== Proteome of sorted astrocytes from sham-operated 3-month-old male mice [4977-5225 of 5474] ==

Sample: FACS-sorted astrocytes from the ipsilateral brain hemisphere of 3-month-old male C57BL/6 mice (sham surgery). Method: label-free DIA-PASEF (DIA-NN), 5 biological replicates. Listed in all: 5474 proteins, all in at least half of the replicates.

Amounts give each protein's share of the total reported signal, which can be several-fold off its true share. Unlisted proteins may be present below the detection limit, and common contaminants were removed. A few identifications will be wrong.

{"Gene": "Apba2", "Protein name": "Amyloid-beta A4 precursor protein-binding family A member 2", "Share (ppm)": 11}
{"Gene": "Hgh1", "Protein name": "Protein HGH1 homolog", "Share (ppm)": 11}
{"Gene": "Zdhhc13", "Protein name": "Palmitoyltransferase ZDHHC13", "Share (ppm)": 11}
{"Gene": "Numbl", "Protein name": "Numb-like protein", "Share (ppm)": 11}
{"Gene": "Vgll4", "Protein name": "Transcription cofactor vestigial-like protein 4", "Share (ppm)": 11}
{"Gene": "Scyl1", "Protein name": "N-terminal kinase-like protein", "Share (ppm)": 11}
{"Gene": "Fermt3", "Protein name": "Fermitin family homolog 3", "Share (ppm)": 11}
{"Gene": "P4ha1", "Protein name": "Prolyl 4-hydroxylase subunit alpha-1", "Share (ppm)": 11}
{"Gene": "Gbp7", "Protein name": "Guanylate-binding protein 7", "Share (ppm)": 11}
{"Gene": "Arhgef18", "Protein name": "Rho guanine nucleotide exchange factor 18", "Share (ppm)": 11}
{"Gene": "Ctcf", "Protein name": "Transcriptional repressor CTCF", "Share (ppm)": 11}
{"Gene": "Fbxo3", "Protein name": "F-box only protein 3", "Share (ppm)": 11}
{"Gene": "Cdk13", "Protein name": "Cyclin-dependent kinase 13", "Share (ppm)": 11}
{"Gene": "Strip1", "Protein name": "Striatin-interacting protein 1", "Share (ppm)": 11}
{"Gene": "Mdn1", "Protein name": "Midasin", "Share (ppm)": 11}
{"Gene": "Man1a1", "Protein name": "Mannosyl-oligosaccharide 1,2-alpha-mannosidase IA", "Share (ppm)": 11}
{"Gene": "Clp1", "Protein name": "Polyribonucleotide 5'-hydroxyl-kinase Clp1", "Share (ppm)": 11}
{"Gene": "Bsn", "Protein name": "Protein bassoon", "Share (ppm)": 11}
{"Gene": "Colgalt1", "Protein name": "Procollagen galactosyltransferase 1", "Share (ppm)": 11}
{"Gene": "Alkbh5", "Protein name": "RNA demethylase ALKBH5", "Share (ppm)": 11}
{"Gene": "Tbrg4", "Protein name": "FAST kinase domain-containing protein 4", "Share (ppm)": 11}
{"Gene": "Engase", "Protein name": "Cytosolic endo-beta-N-acetylglucosaminidase", "Share (ppm)": 11}
{"Gene": "Tsc2", "Protein name": "Tuberin", "Share (ppm)": 11}
{"Gene": "Mcm3", "Protein name": "DNA replication licensing factor MCM3", "Share (ppm)": 11}
{"Gene": "Lrp4", "Protein name": "Low-density lipoprotein receptor-related protein 4", "Share (ppm)": 11}
{"Gene": "Pmch", "Protein name": "Pro-MCH", "Share (ppm)": 11}
{"Gene": "Kxd1", "Protein name": "KxDL motif-containing protein 1", "Share (ppm)": 11}
{"Gene": "Vrk1", "Protein name": "Serine/threonine-protein kinase VRK1", "Share (ppm)": 11}
{"Gene": "Armc6", "Protein name": "Armadillo repeat-containing protein 6", "Share (ppm)": 11}
{"Gene": "Ttc5", "Protein name": "Tetratricopeptide repeat protein 5", "Share (ppm)": 11}
{"Gene": "Jcad", "Protein name": "Junctional cadherin 5-associated protein", "Share (ppm)": 11}
{"Gene": "Prrc2b", "Protein name": "Protein PRRC2B", "Share (ppm)": 11}
{"Gene": "Utp15", "Protein name": "U3 small nucleolar RNA-associated protein 15 homolog", "Share (ppm)": 11}
{"Gene": "Zkscan3", "Protein name": "Zinc finger protein with KRAB and SCAN domains 3", "Share (ppm)": 11}
{"Gene": "Gria2", "Protein name": "Glutamate receptor 2", "Share (ppm)": 11}
{"Gene": "Acsm5", "Protein name": "Acyl-coenzyme A synthetase ACSM5, mitochondrial", "Share (ppm)": 11}
{"Gene": "Casp9", "Protein name": "Caspase-9", "Share (ppm)": 11}
{"Gene": "Lsm1", "Protein name": "U6 snRNA-associated Sm-like protein LSm1", "Share (ppm)": 11}
{"Gene": "Dlgap1", "Protein name": "Disks large-associated protein 1", "Share (ppm)": 11}
{"Gene": "Cradd", "Protein name": "Death domain-containing protein CRADD", "Share (ppm)": 11}
{"Gene": "Mto1", "Protein name": "5-taurinomethyluridine-[tRNA] synthase subunit MTO1, mitochondrial", "Share (ppm)": 11}
{"Gene": "Slc8a2", "Protein name": "Sodium/calcium exchanger 2", "Share (ppm)": 11}
{"Gene": "Ptprs", "Protein name": "Receptor-type tyrosine-protein phosphatase S", "Share (ppm)": 11}
{"Gene": "Ivns1abp", "Protein name": "Influenza virus NS1A-binding protein homolog", "Share (ppm)": 11}
{"Gene": "Kat2b", "Protein name": "Histone acetyltransferase KAT2B", "Share (ppm)": 11}
{"Gene": "Ccdc9", "Protein name": "Coiled-coil domain-containing protein 9", "Share (ppm)": 11}
{"Gene": "Smarcb1", "Protein name": "SWI/SNF-related matrix-associated actin-dependent regulator of chromatin subfamily B member 1", "Share (ppm)": 11}
{"Gene": "Ada", "Protein name": "Adenosine deaminase", "Share (ppm)": 11}
{"Gene": "Optn", "Protein name": "Optineurin", "Share (ppm)": 11}
{"Gene": "Alg11", "Protein name": "GDP-Man:Man(3)GlcNAc(2)-PP-Dol alpha-1,2-mannosyltransferase", "Share (ppm)": 11}
{"Gene": "Dnajc2", "Protein name": "DnaJ homolog subfamily C member 2", "Share (ppm)": 11}
{"Gene": "Pld1", "Protein name": "Phospholipase D1", "Share (ppm)": 11}
{"Gene": "Myadm", "Protein name": "Myeloid-associated differentiation marker", "Share (ppm)": 11}
{"Gene": "Atp6v1g2", "Protein name": "V-type proton ATPase subunit G 2", "Share (ppm)": 11}
{"Gene": "Naa38", "Protein name": "N-alpha-acetyltransferase 38, NatC auxiliary subunit", "Share (ppm)": 11}
{"Gene": "Nars2", "Protein name": "Asparaginyl-tRNA synthetase", "Share (ppm)": 11}
{"Gene": "Ppwd1", "Protein name": "Peptidylprolyl isomerase domain and WD repeat-containing protein 1", "Share (ppm)": 11}
{"Gene": "Itpr3", "Protein name": "Inositol 1,4,5-trisphosphate-gated calcium channel ITPR3", "Share (ppm)": 11}
{"Gene": "Prkci", "Protein name": "Protein kinase C iota type", "Share (ppm)": 11}
{"Gene": "Nkiras1", "Protein name": "NF-kappa-B inhibitor-interacting Ras-like protein 1", "Share (ppm)": 11}
{"Gene": "Sec24d", "Protein name": "SEC24 homolog D, COPII coat complex component", "Share (ppm)": 11}
{"Gene": "Cog5", "Protein name": "Conserved oligomeric Golgi complex subunit 5", "Share (ppm)": 11}
{"Gene": "Gbp9", "Protein name": "Guanylate-binding protein 9", "Share (ppm)": 11}
{"Gene": "Qsox2", "Protein name": "Sulfhydryl oxidase 2", "Share (ppm)": 11}
{"Gene": "Tspan3", "Protein name": "Tetraspanin-3", "Share (ppm)": 10}
{"Gene": "Q8C5K5", "Protein name": "Uncharacterized protein CXorf38 homolog", "Share (ppm)": 10}
{"Gene": "Ocrl", "Protein name": "Inositol polyphosphate 5-phosphatase OCRL", "Share (ppm)": 10}
{"Gene": "Itsn2", "Protein name": "Intersectin-2", "Share (ppm)": 10}
{"Gene": "Hdac6", "Protein name": "Protein deacetylase HDAC6", "Share (ppm)": 10}
{"Gene": "Hycc2", "Protein name": "Hyccin 2", "Share (ppm)": 10}
{"Gene": "Pou2f3", "Protein name": "POU domain, class 2, transcription factor 3", "Share (ppm)": 10}
{"Gene": "Gpatch1", "Protein name": "G patch domain-containing protein 1", "Share (ppm)": 10}
{"Gene": "Col4a2", "Protein name": "Collagen alpha-2(IV) chain", "Share (ppm)": 10}
{"Gene": "Serinc1", "Protein name": "Serine incorporator 1", "Share (ppm)": 10}
{"Gene": "Ndst1", "Protein name": "Bifunctional heparan sulfate N-deacetylase/N-sulfotransferase 1", "Share (ppm)": 10}
{"Gene": "Irgq", "Protein name": "Immunity-related GTPase family Q protein", "Share (ppm)": 10}
{"Gene": "Scnm1", "Protein name": "Sodium channel modifier 1", "Share (ppm)": 10}
{"Gene": "Kdm6a", "Protein name": "Lysine-specific demethylase 6A", "Share (ppm)": 10}
{"Gene": "Dbr1", "Protein name": "Lariat debranching enzyme", "Share (ppm)": 10}
{"Gene": "Kdm2a", "Protein name": "Lysine-specific demethylase 2A", "Share (ppm)": 10}
{"Gene": "Clip3", "Protein name": "CAP-Gly domain-containing linker protein 3", "Share (ppm)": 10}
{"Gene": "Cog8", "Protein name": "Conserved oligomeric Golgi complex subunit 8", "Share (ppm)": 10}
{"Gene": "Znf609", "Protein name": "Zinc finger protein 609", "Share (ppm)": 10}
{"Gene": "Zfp37", "Protein name": "Zinc finger protein 37", "Share (ppm)": 10}
{"Gene": "Srcap", "Protein name": "Snf2-related CREBBP activator protein", "Share (ppm)": 10}
{"Gene": "Ddx18", "Protein name": "ATP-dependent RNA helicase DDX18", "Share (ppm)": 10}
{"Gene": "Ugdh", "Protein name": "UDP-glucose 6-dehydrogenase", "Share (ppm)": 10}
{"Gene": "Ift172", "Protein name": "Intraflagellar transport protein 172 homolog", "Share (ppm)": 10}
{"Gene": "Ubn2", "Protein name": "Ubinuclein-2", "Share (ppm)": 10}
{"Gene": "Hddc3", "Protein name": "Guanosine-3',5'-bis(diphosphate) 3'-pyrophosphohydrolase MESH1", "Share (ppm)": 10}
{"Gene": "Lmo7", "Protein name": "LIM domain only 7", "Share (ppm)": 10}
{"Gene": "Cog1", "Protein name": "Conserved oligomeric Golgi complex subunit 1", "Share (ppm)": 10}
{"Gene": "Dimt1", "Protein name": "Dimethyladenosine transferase", "Share (ppm)": 10}
{"Gene": "Arhgap21", "Protein name": "Rho GTPase-activating protein 21", "Share (ppm)": 10}
{"Gene": "Bnip3", "Protein name": "BCL2/adenovirus E1B 19 kDa protein-interacting protein 3", "Share (ppm)": 10}
{"Gene": "Ralgapb", "Protein name": "Ral GTPase-activating protein subunit beta", "Share (ppm)": 10}
{"Gene": "Afg3l1", "Protein name": "Mitochondrial inner membrane m-AAA protease component AFG3L1", "Share (ppm)": 10}
{"Gene": "Rnf113a2", "Protein name": "Ring finger protein 113A2", "Share (ppm)": 10}
{"Gene": "Atrn", "Protein name": "Attractin", "Share (ppm)": 10}
{"Gene": "Trim25", "Protein name": "E3 ubiquitin/ISG15 ligase TRIM25", "Share (ppm)": 10}
{"Gene": "Borcs6", "Protein name": "BLOC-1-related complex subunit 6", "Share (ppm)": 10}
{"Gene": "Tspyl4", "Protein name": "Testis-specific Y-encoded-like protein 4", "Share (ppm)": 10}
{"Gene": "Cog2", "Protein name": "Conserved oligomeric Golgi complex subunit 2", "Share (ppm)": 10}
{"Gene": "Ankhd1", "Protein name": "Ankyrin repeat and KH domain containing 1", "Share (ppm)": 10}
{"Gene": "Myof", "Protein name": "Myoferlin", "Share (ppm)": 10}
{"Gene": "Mapk9", "Protein name": "Mitogen-activated protein kinase 9", "Share (ppm)": 10}
{"Gene": "Ankmy2", "Protein name": "Ankyrin repeat and MYND domain-containing protein 2", "Share (ppm)": 10}
{"Gene": "Gdap1", "Protein name": "Ganglioside-induced differentiation-associated protein 1", "Share (ppm)": 10}
{"Gene": "Cyth3", "Protein name": "Cytohesin-3", "Share (ppm)": 10}
{"Gene": "Kdm1b", "Protein name": "Lysine-specific histone demethylase 1B", "Share (ppm)": 10}
{"Gene": "Cib1", "Protein name": "Calcium and integrin-binding protein 1", "Share (ppm)": 10}
{"Gene": "B4galt4", "Protein name": "Beta-1,4-galactosyltransferase 4", "Share (ppm)": 10}
{"Gene": "Cars2", "Protein name": "Probable cysteine--tRNA ligase, mitochondrial", "Share (ppm)": 10}
{"Gene": "Fuca2", "Protein name": "Plasma alpha-L-fucosidase", "Share (ppm)": 10}
{"Gene": "Hhatl", "Protein name": "Protein-cysteine N-palmitoyltransferase HHAT-like protein", "Share (ppm)": 10}
{"Gene": "Smim12", "Protein name": "Small integral membrane protein 12", "Share (ppm)": 9.9}
{"Gene": "Inpp4b", "Protein name": "Type II inositol 3,4-bisphosphate 4-phosphatase", "Share (ppm)": 9.9}
{"Gene": "Irgm1", "Protein name": "Immunity-related GTPase family M protein 1", "Share (ppm)": 9.9}
{"Gene": "Pid1", "Protein name": "PTB-containing, cubilin and LRP1-interacting protein", "Share (ppm)": 9.9}
{"Gene": "Dhx8", "Protein name": "ATP-dependent RNA helicase DHX8", "Share (ppm)": 9.9}
{"Gene": "Dnah2", "Protein name": "Dynein axonemal heavy chain 2", "Share (ppm)": 9.9}
{"Gene": "Hpdl", "Protein name": "4-hydroxyphenylpyruvate dioxygenase-like protein", "Share (ppm)": 9.9}
{"Gene": "Tdrp", "Protein name": "Testis development-related protein", "Share (ppm)": 9.9}
{"Gene": "Nkiras2", "Protein name": "NF-kappa-B inhibitor-interacting Ras-like protein 2", "Share (ppm)": 9.9}
{"Gene": "Ccdc170", "Protein name": "Coiled-coil domain containing 170", "Share (ppm)": 9.8}
{"Gene": "Ccdc167", "Protein name": "Coiled-coil domain-containing protein 167", "Share (ppm)": 9.8}
{"Gene": "Mfn2", "Protein name": "Mitofusin-2", "Share (ppm)": 9.8}
{"Gene": "Ube2o", "Protein name": "(E3-independent) E2 ubiquitin-conjugating enzyme UBE2O", "Share (ppm)": 9.8}
{"Gene": "Snx14", "Protein name": "Sorting nexin-14", "Share (ppm)": 9.8}
{"Gene": "Eif2b4", "Protein name": "Translation initiation factor eIF2B subunit delta", "Share (ppm)": 9.8}
{"Gene": "Stk38", "Protein name": "Serine/threonine-protein kinase 38", "Share (ppm)": 9.8}
{"Gene": "Actr8", "Protein name": "Actin-related protein 8", "Share (ppm)": 9.8}
{"Gene": "Mapkapk2", "Protein name": "MAP kinase-activated protein kinase 2", "Share (ppm)": 9.8}
{"Gene": "Spire1", "Protein name": "Protein spire homolog 1", "Share (ppm)": 9.7}
{"Gene": "Pomgnt2", "Protein name": "Protein O-linked-mannose beta-1,4-N-acetylglucosaminyltransferase 2", "Share (ppm)": 9.7}
{"Gene": "Aatk", "Protein name": "Serine/threonine-protein kinase LMTK1", "Share (ppm)": 9.7}
{"Gene": "Med25", "Protein name": "Mediator of RNA polymerase II transcription subunit 25", "Share (ppm)": 9.7}
{"Gene": "Atad2", "Protein name": "ATPase family AAA domain-containing protein 2", "Share (ppm)": 9.6}
{"Gene": "Nudt8", "Protein name": "Mitochondrial coenzyme A diphosphatase NUDT8", "Share (ppm)": 9.6}
{"Gene": "Idua", "Protein name": "Alpha-L-iduronidase", "Share (ppm)": 9.6}
{"Gene": "Wrap53", "Protein name": "Telomerase Cajal body protein 1", "Share (ppm)": 9.6}
{"Gene": "Bop1", "Protein name": "Ribosome biogenesis protein BOP1", "Share (ppm)": 9.6}
{"Gene": "Chd6", "Protein name": "Chromodomain-helicase-DNA-binding protein 6", "Share (ppm)": 9.6}
{"Gene": "Lfng", "Protein name": "Beta-1,3-N-acetylglucosaminyltransferase lunatic fringe", "Share (ppm)": 9.6}
{"Gene": "Cyhr1", "Protein name": "", "Share (ppm)": 9.6}
{"Gene": "Flii", "Protein name": "Protein flightless-1 homolog", "Share (ppm)": 9.6}
{"Gene": "Med24", "Protein name": "Mediator of RNA polymerase II transcription subunit 24", "Share (ppm)": 9.5}
{"Gene": "Cluap1", "Protein name": "Clusterin-associated protein 1", "Share (ppm)": 9.5}
{"Gene": "Shmt1", "Protein name": "Serine hydroxymethyltransferase, cytosolic", "Share (ppm)": 9.5}
{"Gene": "Rundc3a", "Protein name": "RUN domain-containing protein 3A", "Share (ppm)": 9.5}
{"Gene": "Polr3e", "Protein name": "DNA-directed RNA polymerase III subunit RPC5", "Share (ppm)": 9.5}
{"Gene": "Pam", "Protein name": "Peptidyl-glycine alpha-amidating monooxygenase", "Share (ppm)": 9.5}
{"Gene": "Brix1", "Protein name": "Ribosome biogenesis protein BRX1 homolog", "Share (ppm)": 9.4}
{"Gene": "Lrrc45", "Protein name": "Leucine-rich repeat-containing protein 45", "Share (ppm)": 9.4}
{"Gene": "Dgcr8", "Protein name": "Microprocessor complex subunit DGCR8", "Share (ppm)": 9.4}
{"Gene": "Cdk4", "Protein name": "Cyclin-dependent kinase 4", "Share (ppm)": 9.4}
{"Gene": "Triqk", "Protein name": "Triple QxxK/R motif-containing protein", "Share (ppm)": 9.3}
{"Gene": "Bltp2", "Protein name": "Bridge-like lipid transfer protein family member 2", "Share (ppm)": 9.3}
{"Gene": "Mttp", "Protein name": "Microsomal triglyceride transfer protein large subunit", "Share (ppm)": 9.3}
{"Gene": "Kctd4", "Protein name": "BTB/POZ domain-containing protein KCTD4", "Share (ppm)": 9.3}
{"Gene": "Ccdc85c", "Protein name": "Coiled-coil domain-containing protein 85C", "Share (ppm)": 9.3}
{"Gene": "Setdb2", "Protein name": "Histone-lysine N-methyltransferase SETDB2", "Share (ppm)": 9.3}
{"Gene": "Spred1", "Protein name": "Sprouty-related, EVH1 domain-containing protein 1", "Share (ppm)": 9.2}
{"Gene": "Ankrd49", "Protein name": "Ankyrin repeat domain-containing protein 49", "Share (ppm)": 9.2}
{"Gene": "Capn7", "Protein name": "Calpain-7", "Share (ppm)": 9.2}
{"Gene": "Cav2", "Protein name": "Caveolin-2", "Share (ppm)": 9.2}
{"Gene": "Pdk4", "Protein name": "[Pyruvate dehydrogenase (acetyl-transferring)] kinase isozyme 4, mitochondrial", "Share (ppm)": 9.2}
{"Gene": "Kctd5", "Protein name": "BTB/POZ domain-containing protein KCTD5", "Share (ppm)": 9.2}
{"Gene": "Abca12", "Protein name": "Glucosylceramide transporter ABCA12", "Share (ppm)": 9.2}
{"Gene": "Ep400", "Protein name": "E1A-binding protein p400", "Share (ppm)": 9.2}
{"Gene": "Fmc1", "Protein name": "Protein FMC1 homolog", "Share (ppm)": 9.1}
{"Gene": "Mgmt", "Protein name": "Methylated-DNA--protein-cysteine methyltransferase", "Share (ppm)": 9.1}
{"Gene": "Zbtb45", "Protein name": "Zinc finger and BTB domain-containing protein 45", "Share (ppm)": 9.1}
{"Gene": "Ptpdc1", "Protein name": "Protein tyrosine phosphatase domain-containing protein 1", "Share (ppm)": 9.1}
{"Gene": "Lage3", "Protein name": "EKC/KEOPS complex subunit Lage3", "Share (ppm)": 9.1}
{"Gene": "Zmat2", "Protein name": "Zinc finger matrin-type protein 2", "Share (ppm)": 9.1}
{"Gene": "Bcl10", "Protein name": "B-cell lymphoma/leukemia 10", "Share (ppm)": 9.1}
{"Gene": "Meltf", "Protein name": "Melanotransferrin", "Share (ppm)": 9.1}
{"Gene": "Rgp1", "Protein name": "RAB6A-GEF complex partner protein 2", "Share (ppm)": 9.1}
{"Gene": "Vps33b", "Protein name": "Vacuolar protein sorting-associated protein 33B", "Share (ppm)": 9.1}
{"Gene": "Mgme1", "Protein name": "Mitochondrial genome maintenance exonuclease 1", "Share (ppm)": 9.1}
{"Gene": "Q5EBG8", "Protein name": "Uncharacterized protein C1orf50 homolog", "Share (ppm)": 9.1}
{"Gene": "Adcy2", "Protein name": "Adenylate cyclase type 2", "Share (ppm)": 9.1}
{"Gene": "Tfpt", "Protein name": "TCF3 fusion partner homolog", "Share (ppm)": 9}
{"Gene": "Arap2", "Protein name": "Arf-GAP with Rho-GAP domain, ANK repeat and PH domain-containing protein 2", "Share (ppm)": 9}
{"Gene": "Rbck1", "Protein name": "RanBP-type and C3HC4-type zinc finger-containing protein 1", "Share (ppm)": 9}
{"Gene": "Dhx16", "Protein name": "Pre-mRNA-splicing factor ATP-dependent RNA helicase DHX16", "Share (ppm)": 9}
{"Gene": "Impdh1", "Protein name": "Inosine-5'-monophosphate dehydrogenase 1", "Share (ppm)": 9}
{"Gene": "Trio", "Protein name": "Triple functional domain protein", "Share (ppm)": 9}
{"Gene": "Abl2", "Protein name": "Tyrosine-protein kinase ABL2", "Share (ppm)": 9}
{"Gene": "Tprkb", "Protein name": "EKC/KEOPS complex subunit Tprkb", "Share (ppm)": 9}
{"Gene": "Trmt10c", "Protein name": "tRNA methyltransferase 10 homolog C", "Share (ppm)": 9}
{"Gene": "Ppm1d", "Protein name": "Protein phosphatase 1D", "Share (ppm)": 8.9}
{"Gene": "Cdkal1", "Protein name": "Threonylcarbamoyladenosine tRNA methylthiotransferase", "Share (ppm)": 8.9}
{"Gene": "B4galt5", "Protein name": "Beta-1,4-galactosyltransferase 5", "Share (ppm)": 8.9}
{"Gene": "Cfap161", "Protein name": "Cilia- and flagella-associated protein 161", "Share (ppm)": 8.8}
{"Gene": "Ints7", "Protein name": "Integrator complex subunit 7", "Share (ppm)": 8.8}
{"Gene": "Top3b", "Protein name": "DNA topoisomerase 3-beta-1", "Share (ppm)": 8.8}
{"Gene": "Gpam", "Protein name": "Glycerol-3-phosphate acyltransferase 1, mitochondrial", "Share (ppm)": 8.8}
{"Gene": "Ehmt1", "Protein name": "Histone-lysine N-methyltransferase EHMT1", "Share (ppm)": 8.8}
{"Gene": "Setd2", "Protein name": "Histone-lysine N-methyltransferase SETD2", "Share (ppm)": 8.8}
{"Gene": "Prex2", "Protein name": "Phosphatidylinositol 3,4,5-trisphosphate-dependent Rac exchanger 2 protein", "Share (ppm)": 8.8}
{"Gene": "L1cam", "Protein name": "Neural cell adhesion molecule L1", "Share (ppm)": 8.7}
{"Gene": "Phip", "Protein name": "PH-interacting protein", "Share (ppm)": 8.7}
{"Gene": "Ciao2b", "Protein name": "Cytosolic iron-sulfur assembly component 2B", "Share (ppm)": 8.7}
{"Gene": "Pum3", "Protein name": "Pumilio homolog 3", "Share (ppm)": 8.7}
{"Gene": "Sptlc2", "Protein name": "Serine palmitoyltransferase 2", "Share (ppm)": 8.7}
{"Gene": "B3galt5", "Protein name": "Beta-1,3-galactosyltransferase 5", "Share (ppm)": 8.7}
{"Gene": "Rif1", "Protein name": "Telomere-associated protein RIF1", "Share (ppm)": 8.6}
{"Gene": "Lyrm9", "Protein name": "LYR motif-containing protein 9", "Share (ppm)": 8.6}
{"Gene": "Nob1", "Protein name": "RNA-binding protein NOB1", "Share (ppm)": 8.6}
{"Gene": "Wdr41", "Protein name": "WD repeat-containing protein 41", "Share (ppm)": 8.6}
{"Gene": "Eml3", "Protein name": "Echinoderm microtubule-associated protein-like 3", "Share (ppm)": 8.6}
{"Gene": "Vps4b", "Protein name": "Vacuolar protein sorting-associated protein 4B", "Share (ppm)": 8.6}
{"Gene": "Yipf5", "Protein name": "Protein YIPF5", "Share (ppm)": 8.6}
{"Gene": "Tab2", "Protein name": "TGF-beta-activated kinase 1 and MAP3K7-binding protein 2", "Share (ppm)": 8.6}
{"Gene": "Sesn1", "Protein name": "Sestrin-1", "Share (ppm)": 8.6}
{"Gene": "Dennd5a", "Protein name": "DENN domain-containing protein 5A", "Share (ppm)": 8.5}
{"Gene": "Rpl37a", "Protein name": "Large ribosomal subunit protein eL43", "Share (ppm)": 8.5}
{"Gene": "Nptx1", "Protein name": "Neuronal pentraxin-1", "Share (ppm)": 8.5}
{"Gene": "Stmn4", "Protein name": "Stathmin-4", "Share (ppm)": 8.5}
{"Gene": "Map2k4", "Protein name": "Dual specificity mitogen-activated protein kinase kinase 4", "Share (ppm)": 8.5}
{"Gene": "Dmac2", "Protein name": "Distal membrane-arm assembly complex protein 2", "Share (ppm)": 8.5}
{"Gene": "Tmco3", "Protein name": "Transmembrane and coiled-coil domain-containing protein 3", "Share (ppm)": 8.5}
{"Gene": "Ybx3", "Protein name": "Y-box-binding protein 3", "Share (ppm)": 8.4}
{"Gene": "Slc26a6", "Protein name": "Solute carrier family 26 member 6", "Share (ppm)": 8.4}
{"Gene": "Abracl", "Protein name": "Costars family protein ABRACL", "Share (ppm)": 8.4}
{"Gene": "Ropn1l", "Protein name": "Ropporin-1-like protein", "Share (ppm)": 8.4}
{"Gene": "Lsr", "Protein name": "Lipolysis-stimulated lipoprotein receptor", "Share (ppm)": 8.4}
{"Gene": "Hira", "Protein name": "Protein HIRA", "Share (ppm)": 8.4}
{"Gene": "Strada", "Protein name": "STE20-related kinase adapter protein alpha", "Share (ppm)": 8.4}
{"Gene": "Magi3", "Protein name": "Membrane-associated guanylate kinase, WW and PDZ domain-containing protein 3", "Share (ppm)": 8.4}
{"Gene": "Lpcat1", "Protein name": "Lysophosphatidylcholine acyltransferase 1", "Share (ppm)": 8.4}
{"Gene": "Dffa", "Protein name": "DNA fragmentation factor subunit alpha", "Share (ppm)": 8.4}
{"Gene": "Ankib1", "Protein name": "Ankyrin repeat and IBR domain-containing protein 1", "Share (ppm)": 8.4}
{"Gene": "Mfsd10", "Protein name": "Major facilitator superfamily domain-containing protein 10", "Share (ppm)": 8.4}
{"Gene": "Ift88", "Protein name": "Intraflagellar transport protein 88 homolog", "Share (ppm)": 8.4}
{"Gene": "Habp4", "Protein name": "Intracellular hyaluronan-binding protein 4", "Share (ppm)": 8.3}
{"Gene": "Pggt1b", "Protein name": "Geranylgeranyl transferase type-1 subunit beta", "Share (ppm)": 8.3}
{"Gene": "Cep41", "Protein name": "Centrosomal protein of 41 kDa", "Share (ppm)": 8.3}
{"Gene": "Mapda", "Protein name": "N6-Methyl-AMP deaminase", "Share (ppm)": 8.3}
{"Gene": "Wdr81", "Protein name": "WD repeat-containing protein 81", "Share (ppm)": 8.3}
{"Gene": "Tubb1", "Protein name": "Tubulin beta-1 chain", "Share (ppm)": 8.3}
{"Gene": "Dock5", "Protein name": "Dedicator of cytokinesis protein 5", "Share (ppm)": 8.3}
{"Gene": "Faah", "Protein name": "Fatty-acid amide hydrolase 1", "Share (ppm)": 8.3}
{"Gene": "Dhx38", "Protein name": "Pre-mRNA-splicing factor ATP-dependent RNA helicase PRP16", "Share (ppm)": 8.3}
{"Gene": "Zyx", "Protein name": "Zyxin", "Share (ppm)": 8.3}
{"Gene": "Trip10", "Protein name": "Cdc42-interacting protein 4", "Share (ppm)": 8.2}
{"Gene": "Dab2ip", "Protein name": "Disabled homolog 2-interacting protein", "Share (ppm)": 8.2}